Title: orf19.13362 – Endoplasmic reticulum-Golgi intermediate compartment protein, Candida albicans

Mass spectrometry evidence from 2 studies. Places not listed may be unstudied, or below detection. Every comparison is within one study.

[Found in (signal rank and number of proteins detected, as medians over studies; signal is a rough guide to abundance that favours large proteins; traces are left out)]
  bone marrow-derived macrophages (Mus musculus with Candida albicans)  no. 6200 of 9300 (1 study)

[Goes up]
  Lee medium vs YNB minimal medium — Candida albicans SC5314 cells — 2.6-fold (n=4)
  Spider medium vs YNB minimal medium — Candida albicans SC5314 cells — 3.2-fold (n=4)